== Mus musculus Macir Macrophage immunometabolism regulator ==

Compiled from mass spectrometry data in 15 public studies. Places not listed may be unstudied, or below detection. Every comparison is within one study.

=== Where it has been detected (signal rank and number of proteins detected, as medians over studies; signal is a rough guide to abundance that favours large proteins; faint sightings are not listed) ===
- Hepa 1-6 cells; #1600 of 7800 (1 study)
- γδT17 cells; #2500 of 6100 (1 study)
- immortalized bone marrow-derived macrophages; #2900 of 4400 (1 study)
- hepatoma cells; #4300 of 8600 (1 study)
- MutuDC cells; #3900 of 6400 (1 study)
- retina; #3900 of 6100 (2 studies, 2600 to 5200)
- spinal cord stem cell cultures; #4600 of 7700 (1 study)
- pancreatic cancer cells; #4500 of 7100 (1 study)

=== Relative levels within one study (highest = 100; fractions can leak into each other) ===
- late 1-cell embryo 100, MII oocytes 23

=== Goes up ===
- GATA-2 -77 enhancer mutant vs wild type — FACS-sorted blood progenitor cells from mice — 4.4x (n=3)
- late 1-cell embryo vs MII oocyte — mouse oocytes and preimplantation embryos — 4.3x (n=3)

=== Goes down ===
- wild-type C. rodentium-attached cells (6 dpi) vs uninfected — EpCAM+ colonic epithelial cells sorted from distal colon of C57BL/6 mice — 1.3x (n=3)
- CRM12 C. rodentium-attached cells (6 dpi) vs uninfected — EpCAM+ colonic epithelial cells sorted from distal colon of C57BL/6 mice — 1.5x (n=3)
- late 2-cell embryo vs late 1-cell embryo — mouse oocytes and preimplantation embryos — quantified only in late 1-cell (n=3)

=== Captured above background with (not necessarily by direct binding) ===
- APEX2-CDK3 proximity labeling vs control AAV — biotin-phenol proximity-labeled streptavidin pull-downs from AAV-infected primary mouse cortical neurons — quantified only in APEX2-CDK3 (n=3)

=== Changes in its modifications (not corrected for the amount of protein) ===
- S167 phosphorylation (Q8VEB3): quizartinib (24 h) vs untreated — mouse Ba/F3 cells expressing FLT3-ITD with the insertion in the juxtamembrane domain — 3.3x lower (n=4)
- S167 phosphorylation (Q8VEB3): HBSS starvation (1 h) vs fed DMEM, in ULK1-re-expressing cells — ULK1/ULK2 double knockout mouse embryonic fibroblasts — 2x lower (n=5)